**Os05g0402800 protein (Os05g0402800) in Oryza sativa**

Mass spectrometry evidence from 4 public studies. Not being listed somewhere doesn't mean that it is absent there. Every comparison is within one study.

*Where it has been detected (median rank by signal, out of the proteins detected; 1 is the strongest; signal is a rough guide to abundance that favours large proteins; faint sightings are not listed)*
  seed: rank 2100 of 6000 (1 study)
  shoot (Oryza sativa with Rhizoctonia solani): rank 2000 of 4300 (1 study)
  shoot: rank 2500 of 4300 (1 study)
  leaf: rank 3300 of 7500 (3 studies, 2600 to 3300)